# Mrpl40 Large ribosomal subunit protein mL40, Mus musculus [Q9Z2Q5]

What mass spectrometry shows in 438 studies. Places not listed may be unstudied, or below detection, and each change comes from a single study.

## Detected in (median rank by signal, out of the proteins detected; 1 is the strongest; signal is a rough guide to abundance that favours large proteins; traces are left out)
- CGR8 cells  no. 830 of 6000 (1 study)
- Renca cells  no. 400 of 920 (1 study)
- colon epithelium (Mus musculus with Citrobacter rodentium)  no. 1300 of 6300 (1 study)
- KP-1 cells  no. 1000 of 3600 (1 study)
- intestinal epithelial cells  no. 1500 of 7300 (1 study)
- Neuro-2a cells  no. 1300 of 5200 (4 studies, 1100 to 1800)
- heart left ventricle  no. 1200 of 4200 (3 studies, 860 to 1900)
- primary hepatocytes  no. 1300 of 4900 (2 studies, 610 to 1900)
- right ventricle  no. 1300 of 4900 (3 studies, 1200 to 1600)
- C2C12 myotubes  no. 1400 of 5300 (2 studies, 480 to 2300)
- brown adipose tissue  no. 1400 of 4600 (9 studies, middle half 1100 to 1600)
- intestine  no. 1800 of 7800 (2 studies, 1600 to 2000)
- muscle stem cells  no. 1700 of 6900 (1 study)
- large intestine  no. 1700 of 7300 (1 study)
- left ventricle  no. 1400 of 4800 (5 studies, 1200 to 1900)
- tenocytes  no. 1600 of 6200 (1 study)
- pancreatic cancer cells  no. 1800 of 7100 (1 study)
- spinal cord stem cell cultures  no. 1900 of 7700 (1 study)
- osteoclasts  no. 1200 of 3400 (1 study)
- renal proximal tubule cells  no. 970 of 2000 (1 study)
- hepatocytes  no. 1800 of 6600 (3 studies, 340 to 3300)
- primary neurons  no. 2100 of 9200 (1 study)
- KPK cells  no. 1400 of 3700 (1 study)
- IMG microglial cells  no. 2000 of 7700 (2 studies, 1700 to 2300)
- CD8+ T cells  no. 1900 of 6700 (11 studies, middle half 1600 to 3100)
- J774A.1 cells  no. 1800 of 5900 (1 study)
- splenic red pulp macrophages  no. 1800 of 6400 (1 study)
- primary myoblasts  no. 1600 of 5000 (2 studies, 1400 to 1900)
- neuroblastoma tumor  no. 2100 of 8200 (2 studies, 1500 to 2800)
- cardiomyocytes  no. 1700 of 5500 (3 studies, 860 to 3100)
- dentate gyrus  no. 1600 of 4700 (1 study)
- small intestine  no. 1900 of 6000 (2 studies, 1000 to 2700)
- Purkinje cells  no. 1200 of 2600 (1 study)
- MEF cells  no. 1800 of 5100 (1 study)
- heart  no. 1600 of 4000 (28 studies, middle half 1200 to 2000)
- hematopoietic progenitor cells  no. 2100 of 6600 (1 study)
- C2C12 cells  no. 2000 of 6100 (2 studies, 1300 to 2600)
- small intestine epithelium  no. 1700 of 4200 (2 studies, 1500 to 1800)
- colon absorptive progenitor cells  no. 1000 of 1600 (1 study)
- LM3 cells  no. 2000 of 5800 (1 study)
- immortalized bone marrow-derived macrophages  no. 1700 of 4400 (5 studies, 1700 to 2800)
- colon epithelial cells  no. 1800 of 4700 (5 studies, 1800 to 3100)
- colon enterocytes  no. 1000 of 1500 (1 study)
- neural stem cells  no. 1700 of 4000 (3 studies, 1600 to 2800)
- colon crypt stem cells  no. 1100 of 1600 (1 study)
- intestinal organoids  no. 1800 of 4600 (3 studies, 1400 to 1900)
- kidney tubules  no. 2100 of 6100 (2 studies, 1900 to 2400)
- GT1-7 cells  no. 1800 of 4200 (1 study)
- Y1 cells  no. 1700 of 3400 (1 study)
- heart infarct border zone  no. 1600 of 2900 (1 study)
- diaphragm  no. 2300 of 6100 (1 study)
- left atrium  no. 2100 of 5300 (2 studies, 2000 to 2300)
- AML12 cells  no. 2200 of 5600 (2 studies, 1900 to 2500)
- dorsal root ganglion  no. 2800 of 8800 (2 studies, 2500 to 3100)
- BMA3.1A7 cells  no. 2200 of 5500 (1 study)
- gonadal adipose tissue  no. 2400 of 6400 (1 study)
- soleus muscle  no. 2000 of 4500 (6 studies, 830 to 3300)
- B16-F10 cells  no. 2600 of 7400 (1 study)
- spermatogonia  no. 2300 of 5900 (2 studies, 2100 to 2600)
- liver  no. 2200 of 5200 (64 studies, middle half 1700 to 2800)
- cultured hippocampal neurons  no. 2000 of 4400 (1 study)
- gastruloids  no. 2200 of 5000 (1 study)
- Th2 cells  no. 2600 of 7200 (2 studies, 1700 to 3500)
- muscle-tendon junction  no. 1800 of 3400 (1 study)
- naive CD4+ T cells  no. 2100 of 4500 (1 study)
- lung adenocarcinoma cells  no. 2300 of 5500 (1 study)
- pluripotent stem cells  no. 2600 of 7000 (1 study)
- jejunum  no. 2600 of 6700 (2 studies, 2100 to 3100)
- intestinal crypts  no. 2000 of 4100 (1 study)
- BV-2 cells  no. 2500 of 6200 (3 studies, 2100 to 4100)
- colon  no. 2900 of 8200 (4 studies, 2500 to 5200)
- skeletal muscle  no. 2000 of 3800 (7 studies, 1200 to 4300)
- pre-B cells  no. 1800 of 3000 (2 studies, 1600 to 1900)
- right atrium  no. 2400 of 5500 (2 studies, 2000 to 2800)
- mast cells  no. 2600 of 6600 (1 study)
- cardiac outflow tract  no. 2600 of 6200 (1 study)
- macrophages  no. 2400 of 5500 (2 studies, 2100 to 2700)
- muscle satellite cells  no. 1700 of 2700 (1 study)
- NSC-34 cells  no. 2600 of 6300 (1 study)
- cortical neurons  no. 2500 of 5800 (4 studies, 2000 to 2900)
- embryonic stem cells  no. 2400 of 5100 (20 studies, middle half 1700 to 2600)
- cerebellum  no. 2700 of 6600 (3 studies, 2300 to 3200)
- cortical cultures  no. 2200 of 4200 (1 study)
- blood progenitor cells  no. 3000 of 8300 (1 study)
- spermatocytes  no. 2800 of 7000 (1 study)
- cancer-associated fibroblasts  no. 2500 of 5500 (1 study)
- bone marrow-derived dendritic cells  no. 1700 of 2600 (1 study)
- hepatoma cells  no. 3100 of 8600 (1 study)
- Hepa 1-6 cells  no. 2600 of 6100 (2 studies, 1100 to 4200)
- NCU10K cells  no. 2000 of 3600 (1 study)
- brain endothelial cells  no. 2600 of 5800 (2 studies, 2400 to 2800)
- cytotoxic T cells  no. 2800 of 6600 (5 studies, 2400 to 3200)
- kidney  no. 2600 of 5600 (16 studies, middle half 2000 to 3200)
- podocytes  no. 3000 of 7400 (1 study)
- peritoneal macrophages  no. 2900 of 6800 (1 study)
- back skin  no. 2100 of 3600 (1 study)
- RAW264.7 cells  no. 2500 of 4900 (5 studies, 730 to 2900)
- embryonic cerebral cortex  no. 2800 of 6200 (2 studies, 2500 to 3000)
- alveolar macrophages  no. 2200 of 4000 (1 study)
- rectus femoris muscle  no. 1800 of 2700 (1 study)
- Th17 cells  no. 2400 of 4600 (2 studies, 2000 to 2900)
- stomach  no. 3200 of 7700 (3 studies, 2600 to 4100)
- CLU177 cells  no. 2300 of 4100 (1 study)
- embryo  no. 2700 of 5400 (2 studies, 2500 to 2900)
- preCFU-E bone marrow progenitors  no. 2400 of 4400 (1 study)
- astrocytes  no. 3000 of 6800 (2 studies, 1700 to 4300)
- adipose tissue  no. 3000 of 6500 (1 study)
- paw skin  no. 3100 of 6900 (2 studies, 3000 to 3200)
- brain  no. 3000 of 6700 (18 studies, middle half 2400 to 3900)
- induced regulatory T cells  no. 2300 of 3800 (1 study)
- blastocyst  no. 2500 of 4400 (3 studies, 1200 to 3000)
- naive CD8+ T cells  no. 2500 of 4300 (1 study)
- colon (Mus musculus with Citrobacter rodentium)  no. 2600 of 4700 (1 study)
- kidney medullary cells  no. 2500 of 4200 (1 study)
- mIMCD-3 cells  no. 2700 of 5100 (2 studies, 1900 to 3500)
- glomerulus  no. 2500 of 4200 (3 studies, 2200 to 2600)
- cerebral cortex  no. 3200 of 6800 (7 studies, 1800 to 4600)
- T cells  no. 3000 of 6100 (3 studies, 1600 to 3900)
- cortical neurons (Mus musculus with West Nile virus)  no. 2700 of 4800 (1 study)
- oocytes  no. 2700 of 4800 (2 studies)
- frontal cortex  no. 2800 of 5400 (2 studies, 2200 to 3500)
- Hoxb8-derived macrophages  no. 2500 of 4300 (1 study)
- NIH-3T3 cells  no. 2800 of 5300 (6 studies, 1500 to 3000)
- cortical GFP-negative cells  no. 2700 of 4700 (1 study)
- small cell lung cancer cells  no. 3000 of 5700 (1 study)
- hippocampus  no. 3200 of 6600 (9 studies, middle half 2400 to 3900)
- gonadal white adipocytes  no. 3500 of 7600 (1 study)
- gastrocnemius muscle  no. 2700 of 4700 (2 studies, 2700 to 2800)
- embryonic fibroblasts  no. 3200 of 6500 (17 studies, middle half 2400 to 4000)
- cecum  no. 2600 of 4200 (1 study)
- lymph node T cells  no. 3400 of 7000 (1 study)
- cortical cultures (Mus musculus with Human alphaherpesvirus 1)  no. 2600 of 4100 (1 study)
- CD4+ T cells  no. 3300 of 6600 (6 studies, 2100 to 4000)
- reprogrammed hepatocytes  no. 2500 of 3800 (1 study)
- cultured microglia  no. 3400 of 7000 (1 study)
- spleen  no. 3800 of 8100 (7 studies, 2400 to 6000)
- bEnd.3 cells  no. 3100 of 5300 (2 studies, 2700 to 3500)
- activated B cells  no. 3700 of 7800 (2 studies, 2700 to 4700)
- fetal liver HSPCs  no. 2600 of 3800 (1 study)
- hypothalamus  no. 3600 of 7100 (2 studies, 3400 to 3700)
- epididymal white adipose tissue  no. 3300 of 6100 (2 studies, 2800 to 3800)
- lineage-negative bone marrow cells  no. 2700 of 4000 (1 study)
- Hoxb8 progenitor cells  no. 2900 of 4800 (1 study)
- retinal progenitor cells  no. 2900 of 4700 (1 study)
- ML-1 cells  no. 3600 of 7000 (1 study)
- iKras PDAC cells  no. 3100 of 5100 (1 study)
- proximal colon  no. 3300 of 5900 (1 study)
- microglia  no. 3400 of 6100 (4 studies, 1900 to 4100)
- activated splenocytes  no. 3100 of 5000 (1 study)
- N9 microglia  no. 3400 of 6300 (1 study)
- Ba/F3 cells  no. 3300 of 5700 (1 study)
- bone marrow-derived macrophages  no. 3400 of 6300 (6 studies, 2300 to 4700)
- anterior presomitic mesoderm  no. 3800 of 7500 (1 study)
- LLC cells  no. 3200 of 5500 (1 study)
- bone marrow monocytes  no. 2800 of 4100 (1 study)
- sciatic nerve  no. 3700 of 7000 (3 studies, 3700 to 3900)
- somites  no. 3800 of 7500 (1 study)
- head  no. 3300 of 5800 (1 study)
- preMegE bone marrow progenitors  no. 2800 of 4200 (1 study)
- nucleus accumbens  no. 3200 of 5400 (1 study)
- immortalized macrophages  no. 3100 of 4900 (1 study)
- liver-recruited macrophages  no. 3000 of 4600 (1 study)
- marginal zone B cells  no. 3100 of 4900 (1 study)
- thymus  no. 4000 of 7900 (2 studies, 3900 to 4100)
- B16 cells  no. 3400 of 5600 (1 study)
- distal colon  no. 3500 of 6000 (1 study)
- splenic marginal zone B cells  no. 3100 of 4900 (1 study)
- subcutaneous white adipose tissue  no. 3500 of 6100 (3 studies, 2400 to 3900)
- hippocampal neurons  no. 3900 of 7300 (2 studies, 3400 to 4300)
- spleen B cells  no. 3500 of 5900 (2 studies, 3300 to 3600)
- pancreatic islets  no. 3800 of 7200 (4 studies, 2600 to 5200)
- ileum  no. 3600 of 6100 (1 study)
- fibroblasts  no. 3700 of 6400 (2 studies, 2300 to 5000)
- retina  no. 4100 of 7700 (1 study)
- round spermatids  no. 3900 of 7000 (1 study)
- γδT17 cells  no. 3700 of 6100 (1 study)
- pancreas  no. 4100 of 7400 (2 studies, 3900 to 4400)
- striatum  no. 3900 of 6500 (5 studies, 3200 to 4800)
- posterior presomitic mesoderm  no. 4100 of 7400 (1 study)
- prefrontal cortex  no. 3900 of 6400 (1 study)
- ovary  no. 4300 of 7900 (1 study)
- B cells  no. 3800 of 6000 (3 studies, 1900 to 4500)
- testis  no. 4400 of 7800 (4 studies, 2900 to 5400)
- thalamus  no. 4700 of 8800 (1 study)
- MIN6 cells  no. 4600 of 8300 (1 study)
- preosteoclasts  no. 3800 of 5600 (1 study)
- MutuDC cells  no. 4100 of 6400 (1 study)
- visceral adipose tissue  no. 4800 of 8700 (1 study)
- lung  no. 4600 of 7900 (5 studies, 1500 to 5900)
- glomeruli  no. 5200 of 9700 (1 study)
- embryo head  no. 4600 of 7400 (1 study)
- liver sinusoidal endothelial cells  no. 4400 of 6500 (1 study)
- thoracic aorta  no. 5100 of 7900 (1 study)
- subcutaneous adipose tissue  no. 5600 of 8700 (1 study)
- kidney glomerulus  no. 5900 of 8800 (1 study)

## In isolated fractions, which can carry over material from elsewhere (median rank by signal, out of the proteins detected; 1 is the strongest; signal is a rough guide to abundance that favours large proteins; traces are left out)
- brown adipose tissue, mitochondria  no. 300 of 1200 (1 study)
- embryonic stem cells, nucleus  no. 810 of 6700 (1 study)
- heart, mitochondria  no. 500 of 2100 (2 studies, 290 to 710)
- bone marrow-derived dendritic cells, phagosomes  no. 590 of 2300 (1 study)
- neocortex, 80S ribosomes  no. 600 of 2200 (1 study)
- C2C12 cells, cytoplasm  no. 1300 of 6900 (1 study)
- small intestinal epithelial cells, membranes  no. 1200 of 6400 (1 study)
- brown adipocytes, mitochondria  no. 880 of 3200 (1 study)
- hepatic stellate cells, membranes  no. 1100 of 3900 (1 study)
- GT1-7 cells, light organelle pellet  no. 1000 of 3500 (1 study)
- bone marrow, membranes  no. 2000 of 8500 (1 study)
- C2C12 cells, nucleus  no. 1700 of 5800 (1 study)

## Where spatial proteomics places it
- mitochondrion  cortical neurons, E14TG2a cells

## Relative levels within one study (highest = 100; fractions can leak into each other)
- left ventricle 100, right ventricle 93, left atrium 39, right atrium 29
- BV-2 cells 100, cultured microglia 34, microglia 14
- liver 100, kidney 87, brain 56
- liver 100, kidney 95, heart 87, small intestine 79, down to lung 11
- dorsal spinal cord 100, dorsal root ganglion 62, paw skin 56, sciatic nerve 40
- fractions of 4T1 cells: motile vesicles 100, blebbisomes 60, 2800 g pellet 11, large extracellular vesicles 3

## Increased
- primary B cells from mouse lymph nodes, activated in culture | LPS + IL-4 stimulation vs naive | 3.2-fold (n=3)
- primary B cells from mouse lymph nodes | activated vs naive | 5.1-fold (n=3)
- CD19+ B cells sorted from lymph nodes of adult C57BL/6 mice | LPS and IL-4 (24 h) vs naive | 2-fold (n=3)
- B cells purified from lymph nodes of adult C57BL/6 mice | anti-CD40 (40 h) vs naive | 1.5-fold (n=3)
- B cells purified from lymph nodes of adult C57BL/6 mice | anti-CD40 + IL-4 (40 h) vs naive | 1.7-fold (n=3)
- B cells purified from lymph nodes of adult C57BL/6 mice | anti-IgM (40 h) vs naive | 2.9-fold (n=3)
- B cells purified from lymph nodes of adult C57BL/6 mice | anti-IgM + anti-CD40 (40 h) vs naive | 3.1-fold (n=3); this study has 2 more such comparisons
- blastocysts from C57BL/6J female x PWK/PhJ male mice, cultured in vitro from 8-cell embryos vs full-grown oocytes of C57BL/6J female mice | blastocyst vs full-grown oocyte | quantified only in Blastocyst (n=2)
- flow-sorted bone marrow neutrophils of adult mice | Candida albicans infection (5 days) vs PBS injection | 2.4-fold (n=3)
- primary CD4+ T cells from mice transduced with an empty vector | CD3/CD28 activation for 24 h vs non-stimulated, empty vector | 1.5-fold (n=4)
- primary CD4+ T cells from mice transduced with an empty vector | CD3/CD28 activation for 48 h vs non-stimulated, empty vector | 1.7-fold (n=4)
- CD8+ T cells from wild-type mice | CD3/CD28 stimulation for 48 h vs not stimulated, Foxk1 knockout | 2.4-fold (n=4)
- mouse embryonic fibroblasts and early iPSC colonies during reprogramming with Yamanaka factors | CYLD-deficient vs wild-type, day 3 of reprogramming | 1.7-fold (n=3)
- ribosome-associated proteins enriched by RAPIDASH from mouse E14 embryonic stem cells vs ribosome-containing sucrose cushion pellet from mouse E14 embryonic stem cells | RAPIDASH eluate vs sucrose cushion pellet | 1.6-fold (n=3)
- gastrocnemius muscle of adult male mice | COX10 knockout vs wild type | 3.8-fold (n=3)
- heart of young mice | cardiac-specific Cox10 knockout vs wild type | 1.4-fold (n=5)
- Percoll-purified mitochondria from hearts of mice | Lrpprc knockout vs control | 2.1-fold (n=3)
- Percoll-purified mitochondria from hearts of mice | Lrpprc knockout vs control at 7 weeks of age | 1.6-fold (n=4)
- immortalized mouse macrophages with CRISPR MARCKS knockout | LPS (6 h) vs untreated, in MARCKS knockout cells | 1.7-fold (n=3)
- intestinal epithelial cells isolated from the colon of mice | wild-type Citrobacter rodentium infection vs uninfected | 1.4-fold (n=2)
- kidney of C57BL/6J mice | 4 weeks vs 1 week of age | 1.6-fold (n=10)
- liver of mice | liver-specific Lonp1 knockout vs wild type | 2.5-fold (n=3)
- liver of male C57BL/6J mice | cold (5 °C) vs thermoneutral (30 °C), 3 weeks | 1.6-fold (n=8)
- CD11b-positive microglia isolated from cerebrum of mice | APP NL-G-F knock-in vs wild type, 12 months old | 2.4-fold (n=3)
- subcutaneous white adipose tissue of male C57BL/6J mice | cold (5 °C) vs thermoneutral (30 °C), 3 weeks | 2.8-fold (n=5)

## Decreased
- mouse Ba/F3 cells expressing FLT3-ITD with the insertion in the juxtamembrane domain | quizartinib (24 h) vs untreated | 1.8-fold (n=4)
- crude mitochondrial fraction from brown adipose tissue of adult mice | cold (6 °C) for 3 days vs thermoneutrality (30 °C) | 1.5-fold (n=3)
- C2C12 mouse myotubes | sorafenib vs DMSO | 1.7-fold (n=3)
- in vitro activated cytotoxic T lymphocytes from mouse, maintained in IL-2 | Usp30 knockout vs wild type, IL-2 maintained | 2.9-fold (n=4)
- in vitro activated cytotoxic T lymphocytes from mouse, maintained in IL-2 | Usp30 knockout vs wild type, both restimulated with anti-CD3 for 4.5 h plus cycloheximide | 2.7-fold (n=4)
- mouse E14Tg2a embryonic stem cells | serum/LIF steady state vs 2iL ground state | 1.7-fold (n=3)
- mouse E14Tg2a embryonic stem cells | epiblast-like stem cells (72 h) vs 2iL ground state | 2.6-fold (n=3)
- mouse E14Tg2a embryonic stem cells | 2iL to serum/LIF for 1 day vs 2iL | 1.8-fold (n=3)
- hearts of 26-day-old Bud23 fl/fl mice | Bud23 knockout (Mck-Cre) vs Cre-negative littermate control | 1.5-fold (n=3)
- ultrapure mitochondria isolated from hearts of 17-week-old mice | Ssbp1 knockout vs control | 1.6-fold (n=5)
- Percoll-purified mitochondria from hearts of mice | Polrmt knockout vs control | 6.6-fold (n=9)
- Percoll-purified mitochondria from hearts of mice | Tfam knockout vs control | 6.4-fold (n=2)
- Percoll-purified mitochondria from hearts of mice | Twnk knockout vs control | 3-fold (n=3)
- NP-40 soluble fraction of left ventricles of 14-17 week old mice | Rbm20 P635L knock-in vs wild type | 1.4-fold (n=6)
- NP-40 soluble fraction of left ventricles of 14-17 week old mice | Rbm20 R636Q knock-in vs wild type | 1.4-fold (n=6)
- left ventricular heart tissue of mice with cardiomyocyte-selective Rhot1/2 deletion or controls | cardiomyocyte Rhot1/2 knockout vs control, at 4 weeks of age | 1.4-fold (n=6)
- neutrophils differentiated from mouse Hoxb8 cells for 4 days vs mouse Hoxb8 cell-derived progenitors, before differentiation | day 4 neutrophils vs day 0 progenitors, control cells | 2.8-fold (n=3)
- immortalized bone-marrow-derived macrophages from mice | Pam3CSK4 (100 ng/mL, 6 h) vs untreated | 2.7-fold (n=3)
- immortalized bone-marrow-derived macrophages from mice | Pam3CSK4 priming then transfected Kdo2-lipid A vs untreated | 2.7-fold (n=3)
- immortalized bone-marrow-derived macrophages from mice | Pam3CSK4 priming then transfected lipid IVa vs untreated | 5.7-fold (n=3)
- mini-gut organoids grown in Matrigel from mouse Lgr5+ intestinal stem cells | differentiated (Wnt inhibition, IWP-2) vs crypt-like (Wnt stimulation, CHIR99021) | 1.6-fold (n=3)
- liver tissue of adult male C57BL/6N mice on a chow diet | IMT vs vehicle, both on a chow diet | 5.3-fold (n=3)
- liver tissue of adult male C57BL/6N mice on a high-fat diet | IMT vs vehicle, both on a high-fat diet | 5.5-fold (n=3)
- ultrapure mitochondria isolated from liver of adult male C57BL/6N mice on a chow diet | IMT vs vehicle, both on a chow diet | 7-fold (n=3)
- ultrapure mitochondria isolated from liver of adult male C57BL/6N mice on a high-fat diet | IMT vs vehicle, both on a high-fat diet | 6.2-fold (n=3)
- liver of Ldlr-deficient mice | high-fat diet vs regular chow diet, 6 months | 4.9-fold (n=6)
- cytoplasmic fraction of livers from 3-month-old C57BL/6 mice | hepatocyte-specific Atg7 knockout vs control | 1.6-fold
- mouse macrophages in culture | Neisseria OMVs (50 µg/mL, 24 h) vs PBS | 1.6-fold (n=3)
- oocyte-like cells (mini-oocytes) induced in culture from mouse embryonic stem cells vs fully grown oocytes collected from ovaries of mice | 8F mini-oocytes (day 21) vs in vivo fully grown oocytes | quantified only in In vivo oocytes (n=3)
- oocytes isolated from mouse ovaries | postnatal day 15 vs day 10 | 2.6-fold (n=6)
- primary hepatocytes isolated from liver of adult male C57BL/6NTac mice and 2D-cultured vs liver of adult male C57BL/6NTac mice | 24 h 2D culture of primary hepatocytes vs whole liver | 1.8-fold (n=8)
- phagosomes isolated from RAW264.7 mouse macrophages | IFN-γ activation vs resting | 2.5-fold (n=3)
- right ventricle of mice | Pkp2 conditional knockout vs control | 1.5-fold (n=5)
- skeletal muscle of C57BL/6N mice | CAG-TFAM overexpression vs control | 5.3-fold (n=4)
- spleen of C57BL/6J mice | 4 weeks vs 1 week of age | 1.5-fold (n=10)

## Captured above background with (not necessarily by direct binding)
- biotin-phenol proximity-labeled streptavidin pull-downs from AAV-infected primary mouse cortical neurons | APEX2-CDK3 proximity labeling vs control AAV | 3.6-fold (n=3)
- affinity pull-downs from cultured mouse cells | FUS pull-down vs control pull-down | 3.8-fold (n=4)
- antibody-guided proximity-labeling pull-downs from mouse RAW264.7 macrophage cells | SSBP1 antibody vs PABPC1 antibody | 4.3-fold (n=3)

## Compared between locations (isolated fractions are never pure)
- extracellular vesicles from mouse 4T1 breast cancer cells | MoVes vs large EVs | 26-fold higher (n=3)
- Mus musculus | dorsal spinal cord vs dorsal root ganglia | 1.6-fold higher (n=6)
- Mus musculus | kidney vs brain | 1.5-fold higher (n=2)
- Mus musculus nuclear extract | kidney vs liver, ZT7 | 2-fold higher (n=3)
- heart tissue of mice | left atrium vs left ventricle | 2.3-fold lower (n=3)
- Mus musculus | liver vs brain | 1.8-fold higher (n=2)
- Mus musculus | lung vs kidney | 1.9-fold lower (n=3)
- Mus musculus nuclear extract | lung vs liver, ZT10 | 2.9-fold lower (n=3)
- heart tissue of mice | right atrium vs right ventricle | 2.9-fold lower (n=3)
- Mus musculus | epithelial cell-enriched fraction vs whole jejunum tissue | 1.5-fold higher (n=9)
- soleus muscle of mice, dissected into parts | tendon vs central muscle | 3.2-fold lower (n=4)
- soleus muscle of mice, dissected into parts | tendon vs muscle-tendon junction | 2.7-fold lower (n=4)